pgm, Phosphoglucomutase, Clostridioides difficile

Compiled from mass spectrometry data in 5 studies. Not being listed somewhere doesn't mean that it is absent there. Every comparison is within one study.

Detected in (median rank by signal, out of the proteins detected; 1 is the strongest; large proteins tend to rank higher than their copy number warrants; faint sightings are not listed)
- spores | rank 77 of 1100 (1 study)
- cultured cells (Clostridioides difficile with Agathobacter rectalis) | rank 810 of 1700 (1 study)
- cultured cells | rank 800 of 1600 (3 studies, 660 to 1100)

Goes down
- spores vs vegetative cells — spores of Clostridioides difficile 630 vs vegetative cells of Clostridioides difficile 630 grown in culture — 1.9-fold (n=3)